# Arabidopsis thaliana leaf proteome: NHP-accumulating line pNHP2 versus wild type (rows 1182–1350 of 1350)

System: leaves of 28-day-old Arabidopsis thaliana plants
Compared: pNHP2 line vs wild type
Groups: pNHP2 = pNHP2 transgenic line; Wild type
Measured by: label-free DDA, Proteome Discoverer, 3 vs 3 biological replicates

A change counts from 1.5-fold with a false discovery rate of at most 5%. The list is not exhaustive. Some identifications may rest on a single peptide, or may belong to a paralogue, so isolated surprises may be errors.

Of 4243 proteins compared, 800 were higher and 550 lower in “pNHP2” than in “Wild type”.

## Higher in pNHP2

| Gene | Protein name | Fold change | Replicates agreeing |
| --- | --- | --- | --- |
| CLASP | CLIP-associated protein | 1.8x | 3/3 |
| LTL1 | GDSL esterase/lipase LTL1 | 1.8x | 3/3 |
| At1g73650 | Protein of unknown function (DUF1295) | 1.8x | 3/3 |
| RBL15 | Rhomboid-like protein 15 | 1.8x | 3/3 |
| At1g22510 | E3 ubiquitin-protein ligase RNF170-like protein (DUF 1232) | 1.8x | 3/3 |
| SMT1 | Cycloartenol-C-24-methyltransferase | 1.8x | 3/3 |
| ERD14 | Dehydrin ERD14 | 1.8x | 3/3 |
| AT5G14030 | Translocon-associated protein subunit beta | 1.8x | 3/3 |
| At3g60440 | Phosphoglycerate mutase family protein | 1.8x | 3/3 |
| CYP71B6 | Cytochrome P450 71B6 | 1.7x | 3/3 |
| CCB3 | Protein COFACTOR ASSEMBLY OF COMPLEX C SUBUNIT B CCB3, chloroplastic | 1.7x | 3/3 |
| At2g25830 | Probable transcriptional regulatory protein At2g25830 | 1.7x | 3/3 |
| At1g48210 | Protein kinase superfamily protein | 1.7x | 3/3 |
| CHC2 | Clathrin heavy chain 2 | 1.7x | 3/3 |
| DRMH1 | Dormancy-associated protein homolog 1 | 1.7x | 3/3 |
| At1g27330 | (thale cress) hypothetical protein | 1.7x | 3/3 |
| BASS1 | Probable sodium/metabolite cotransporter BASS1, chloroplastic | 1.7x | 3/3 |
| NFYB1 | Nuclear transcription factor Y subunit B-1 | 1.7x | 3/3 |
| UGT89C1 | Flavonol 7-O-rhamnosyltransferase | 1.7x | 3/3 |
| At2g40290 | Eukaryotic translation initiation factor 2 subunit alpha homolog | 1.7x | 3/3 |
| At1g79990 | Coatomer subunit beta'-1 | 1.7x | 3/3 |
| SDRA | Short-chain dehydrogenase/reductase SDRA | 1.7x | 3/3 |
| At2g23200 | Probable receptor-like protein kinase At2g23200 | 1.7x | 3/3 |
| CLMP1 | Protein CLMP1 | 1.7x | 3/3 |
| GPX5 | Probable glutathione peroxidase 5 | 1.7x | 3/3 |
| FAB1A | 1-phosphatidylinositol-3-phosphate 5-kinase FAB1A | 1.7x | 2/2 |
| ACER | Alkaline ceramidase | 1.7x | 3/3 |
| At5g23390 | AT5g23390/T32G24_2 | 1.7x | 3/3 |
| OPR3 | 12-oxophytodienoate reductase 3 | 1.7x | 3/3 |
| At5g19860 | Uncharacterized protein | 1.7x | 3/3 |
| At4g01870 | tolB protein-related | 1.7x | 3/3 |
| DCI1 | Delta(3,5)-Delta(2,4)-dienoyl-CoA isomerase, peroxisomal | 1.7x | 3/3 |
| CAR7 | Protein C2-DOMAIN ABA-RELATED 7 | 1.7x | 3/3 |
| SCPL35 | Serine carboxypeptidase-like 35 | 1.7x | 3/3 |
| At1g24300 | GYF domain-containing protein | 1.7x | 3/3 |
| MBD10 | Methyl-CpG-binding domain-containing protein 10 | 1.7x | 3/3 |
| ABCG36 | ABC transporter G family member 36 | 1.7x | 3/3 |
| At4g26910 | Dihydrolipoyllysine-residue succinyltransferase component of 2-oxoglutarate dehydrogenase complex 2, mitochondrial | 1.7x | 3/3 |
| IBI1 | Aspartate--tRNA ligase 2, cytoplasmic | 1.7x | 3/3 |
| RGP5 | Probable UDP-arabinopyranose mutase 5 | 1.7x | 3/3 |
| PSD3 | Phosphatidylserine decarboxylase proenzyme 3 | 1.7x | 3/3 |
| At3g15980 | Coatomer subunit beta'-3 | 1.7x | 3/3 |
| BSK7 | Serine/threonine-protein kinase BSK7 | 1.7x | 3/3 |
| REM10 | B3 domain-containing protein REM10 | 1.7x | 3/3 |
| DSK2A | Ubiquitin domain-containing protein DSK2a | 1.7x | 3/3 |
| CBL3 | Calcineurin B-like protein 3 | 1.7x | 3/3 |
| PFK5 | ATP-dependent 6-phosphofructokinase 5, chloroplastic | 1.7x | 3/3 |
| ALEU | Thiol protease aleurain | 1.7x | 3/3 |
| AT1G48620 |  | 1.7x | 3/3 |
| HIPL1 | HIPL1 protein | 1.7x | 3/3 |
| ERF1-2 | Eukaryotic peptide chain release factor subunit 1-2 | 1.7x | 3/3 |
| MEFG1 | Elongation factor G-1, mitochondrial | 1.7x | 3/3 |
| At2g33410 | Putative RNA-binding protein | 1.7x | 3/3 |
| At4g02370 | AT4g02370 protein | 1.7x | 3/3 |
| TIF3B1 | Eukaryotic translation initiation factor 3 subunit B | 1.6x | 3/3 |
| PME35 | Probable pectinesterase/pectinesterase inhibitor 35 | 1.6x | 3/3 |
| PTEN2A | Phosphatidylinositol 3,4,5-trisphosphate 3-phosphatase and protein-tyrosine-phosphatase PTEN2A | 1.6x | 3/3 |
| ETFA | Electron transfer flavoprotein subunit alpha, mitochondrial | 1.6x | 3/3 |
| AT3G55200 |  | 1.6x | 3/3 |
| BIG | Auxin transport protein BIG | 1.6x | 3/3 |
| At5g13200 | GEM-like protein 5 | 1.6x | 3/3 |
| SDH2-2 | Succinate dehydrogenase [ubiquinone] iron-sulfur subunit 2, mitochondrial | 1.6x | 3/3 |
| BCHC2 | BEACH domain-containing protein C2 | 1.6x | 3/3 |
| LACS4 | Long chain acyl-CoA synthetase 4 | 1.6x | 3/3 |
| DEK4 | DEK domain-containing chromatin-associated protein 4 | 1.6x | 3/3 |
| EIF4A3 | Eukaryotic initiation factor 4A-III homolog | 1.6x | 3/3 |
| IDH1 | Isocitrate dehydrogenase [NAD] regulatory subunit 1, mitochondrial | 1.6x | 3/3 |
| At3g02760 | Histidine--tRNA ligase, cytoplasmic | 1.6x | 3/3 |
| RH14 | DEAD-box ATP-dependent RNA helicase 14 | 1.6x | 3/3 |
| LACS6 | Long chain acyl-CoA synthetase 6, peroxisomal | 1.6x | 3/3 |
| At1g49750 | At1g49750 | 1.6x | 3/3 |
| UBP3 | Ubiquitin carboxyl-terminal hydrolase 3 | 1.6x | 3/3 |
| TRN1 | Transportin-1 | 1.6x | 3/3 |
| VDAC4 | Mitochondrial outer membrane protein porin 4 | 1.6x | 3/3 |
| SDH5 | Succinate dehydrogenase subunit 5, mitochondrial | 1.6x | 3/3 |
| PDIL2-3 | Protein disulfide-isomerase 2-3 | 1.6x | 3/3 |
| EIF2B | Eukaryotic translation initiation factor 2 subunit beta | 1.6x | 3/3 |
| CCOAOMT1 | Caffeoyl-CoA O-methyltransferase 1 | 1.6x | 3/3 |
| P2 | NADP-dependent alkenal double bond reductase P2 | 1.6x | 3/3 |
| SAR1B | Small COPII coat GTPase SAR1B | 1.6x | 3/3 |
| At5g63905 | unknown protein | 1.6x | 3/3 |
| PPOX2 | Protoporphyrinogen oxidase 2, chloroplastic/mitochondrial | 1.6x | 3/3 |
| COG4 | Conserved oligomeric Golgi complex subunit 4 | 1.6x | 3/3 |
| COG1 | Conserved oligomeric Golgi complex subunit 1 | 1.6x | 3/3 |
| AT5G05480 |  | 1.6x | 3/3 |
| SMD3B | Small nuclear ribonucleoprotein SmD3b | 1.6x | 3/3 |
| SIP1-1 | Aquaporin SIP1-1 | 1.6x | 3/3 |
| At5g13850 | Nascent polypeptide-associated complex subunit alpha-like protein 3 | 1.6x | 3/3 |
| OST48 | Dolichyl-diphosphooligosaccharide--protein glycosyltransferase 48 kDa subunit | 1.6x | 3/3 |
| At3g22850 | Aluminum induced protein with YGL and LRDR motifs | 1.6x | 3/3 |
| BXL4 | Beta-D-xylosidase 4 | 1.6x | 3/3 |
| SKP1A | SKP1-like protein 1A | 1.6x | 3/3 |
| At1g09740 | Adenine nucleotide alpha hydrolases-like superfamily protein | 1.6x | 3/3 |
| DAD1 | Dolichyl-diphosphooligosaccharide--protein glycosyltransferase subunit DAD1 | 1.6x | 3/3 |
| G6PD6 | Glucose-6-phosphate 1-dehydrogenase 6, cytoplasmic | 1.6x | 3/3 |
| DELTA-OAT | Ornithine aminotransferase, mitochondrial | 1.6x | 3/3 |
| TIF3E1 | Eukaryotic translation initiation factor 3 subunit E | 1.6x | 3/3 |
| AIG2LB | AIG2-like protein B | 1.6x | 3/3 |
| RGP1 | UDP-arabinopyranose mutase 1 | 1.6x | 3/3 |
| PAG1 | Proteasome subunit alpha type-3 | 1.6x | 3/3 |
| BGLU42 | Beta-glucosidase 42 | 1.6x | 3/3 |
| CLO | 110 kDa U5 small nuclear ribonucleoprotein component CLO | 1.6x | 3/3 |
| AT5G08540 | Ribosomal RNA small subunit methyltransferase J | 1.6x | 3/3 |
| IVD | Isovaleryl-CoA dehydrogenase, mitochondrial | 1.6x | 3/3 |
| TPLATE | Protein TPLATE | 1.6x | 3/3 |
| AT5G63620 |  | 1.6x | 3/3 |
| HGO | Homogentisate 1,2-dioxygenase | 1.6x | 3/3 |
| SAR1A | Small COPII coat GTPase SAR1A | 1.6x | 3/3 |
| At1g51890 | Probable LRR receptor-like protein kinase At1g51890 | 1.6x | 3/3 |
| MSI4 | WD-40 repeat-containing protein MSI4 | 1.6x | 3/3 |
| At5g61970 | Signal recognition particle subunit SRP68 | 1.6x | 3/3 |
| MTP12 | Metal tolerance protein 12 | 1.6x | 3/3 |
| MSSP1 | Monosaccharide-sensing protein 1 | 1.6x | 3/3 |
| AT5G42150 | Glutathione S-transferase family protein | 1.6x | 3/3 |
| At4g34950 | Major facilitator superfamily protein | 1.6x | 3/3 |
| ALPHA-ADR | AP-2 complex subunit alpha-1 | 1.6x | 3/3 |
| DSK2B | Ubiquitin domain-containing protein DSK2b | 1.6x | 3/3 |
| BXL6 | Probable beta-D-xylosidase 6 | 1.6x | 3/3 |
| At5g06660 | Calcium load-activated calcium channel | 1.6x | 3/3 |
| CHC1 | Clathrin heavy chain 1 | 1.6x | 3/3 |
| GTG1 | GPCR-type G protein 1 | 1.6x | 3/3 |
| DVL7 | Small polypeptide DEVIL 7 | 1.6x | 3/3 |
| COG0212 | 5-formyltetrahydrofolate cyclo-ligase-like protein COG0212 | 1.6x | 3/3 |
| ACX1 | Peroxisomal acyl-coenzyme A oxidase 1 | 1.6x | 3/3 |
| At1g67360 | REF/SRPP-like protein At1g67360 | 1.6x | 3/3 |
| AT1G24881 | F-box/kelch-repeat protein At1g25211 | 1.6x | 3/3 |
| At4g34215 | Probable carbohydrate esterase At4g34215 | 1.6x | 3/3 |
| PMM | Phosphomannomutase | 1.5x | 3/3 |
| GLO4 | Peroxisomal (S)-2-hydroxyacid oxidase GLO4 | 1.5x | 3/3 |
| AT5G50460 | Protein transport protein Sec61 subunit gamma-1 | 1.5x | 3/3 |
| MTACP2 | Acyl carrier protein 2, mitochondrial | 1.5x | 3/3 |
| VSR4 | Vacuolar-sorting receptor 4 | 1.5x | 3/3 |
| APT1 | Adenine phosphoribosyltransferase 1, chloroplastic | 1.5x | 3/3 |
| At1g79010 | NADH dehydrogenase [ubiquinone] iron-sulfur protein 8-A, mitochondrial | 1.5x | 3/3 |
| At1g33600 | Leucine-rich repeat (LRR) family protein | 1.5x | 3/3 |
| At5g55610 | Isopentenyl-diphosphate delta-isomerase | 1.5x | 3/3 |
| At1g08880 | Probable histone H2AXa | 1.5x | 3/3 |
| AT5G60160 |  | 1.5x | 3/3 |
| AMC4 | Metacaspase-4 | 1.5x | 3/3 |
| ECH2 | Enoyl-CoA hydratase 2, peroxisomal | 1.5x | 3/3 |
| ABCC4 | ABC transporter C family member 4 | 1.5x | 3/3 |
| NRPB3 | DNA-directed RNA polymerases II, IV and V subunit 3 | 1.5x | 3/3 |
| VSR3 | Vacuolar-sorting receptor 3 | 1.5x | 3/3 |
| At5g51840 | RAB6-interacting golgin | 1.5x | 3/3 |
| At1g69460 | Transmembrane emp24 domain-containing protein p24delta10 | 1.5x | 3/3 |
| At5g19440 | NAD-dependent epimerase/dehydratase domain-containing protein | 1.5x | 3/3 |
| PXN | Peroxisomal nicotinamide adenine dinucleotide carrier | 1.5x | 3/3 |
| THRRS | Threonine--tRNA ligase, mitochondrial 1 | 1.5x | 3/3 |
| ETFB | Electron transfer flavoprotein subunit beta, mitochondrial | 1.5x | 3/3 |
| AT5G04750 |  | 1.5x | 3/3 |
| FAX2 | Protein FATTY ACID EXPORT 2, chloroplastic | 1.5x | 3/3 |
| At4g20440 | Small nuclear ribonucleoprotein-associated protein | 1.5x | 3/3 |
| RBG5 | Glycine-rich RNA-binding protein 5, mitochondrial | 1.5x | 3/3 |
| CYP71B7 | Cytochrome P450 71B7 | 1.5x | 3/3 |
| At1g22410 | Phospho-2-dehydro-3-deoxyheptonate aldolase | 1.5x | 3/3 |
| At3g28220 | AT3g28220/T19D11_3 | 1.5x | 3/3 |
| RAD52-1 | DNA repair RAD52-like protein 1, mitochondrial | 1.5x | 3/3 |
| At1g10310 | NADPH-dependent pterin aldehyde reductase | 1.5x | 3/3 |
| LA1 | La protein 1 | 1.5x | 3/3 |
| At2g25560 | At2g25560/F13B15.22 | 1.5x | 3/3 |
| At1g52360 | Coatomer subunit beta'-2 | 1.5x | 3/3 |
| At2g22425 | Signal peptidase complex subunit 1 | 1.5x | 3/3 |
| OEP37 | Outer envelope pore protein 37, chloroplastic | 1.5x | 3/3 |
| XYLA | Xylose isomerase | 1.5x | 3/3 |
| YchF1 | Obg-like ATPase 1 | 1.5x | 3/3 |
| At5g38520 | Alpha/beta-Hydrolases superfamily protein | 1.5x | 3/3 |
| PLDALPHA1 | Phospholipase D alpha 1 | 1.5x | 3/3 |
| At3g07170 | AT3G07170 protein | 1.5x | 3/3 |
| PBC1 | Proteasome subunit beta type-3-A | 1.5x | 3/3 |